Streptomyces coelicolor SCO6109 Secreted hydrolase

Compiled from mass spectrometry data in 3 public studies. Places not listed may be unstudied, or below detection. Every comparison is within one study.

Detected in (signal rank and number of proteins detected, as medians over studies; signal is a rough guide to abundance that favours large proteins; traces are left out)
cultured cells: no. 900 of 1900 (2 studies, 540 to 1300)

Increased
strain 8H1B vs wild type [Streptomyces coelicolor colonies grown on SFM agar]: 1.7x (n=3)
strain 9H1A vs wild type [Streptomyces coelicolor colonies grown on SFM agar]: 3.2x (n=3)
strain 9H1B vs wild type [Streptomyces coelicolor colonies grown on SFM agar]: 1.7x (n=3)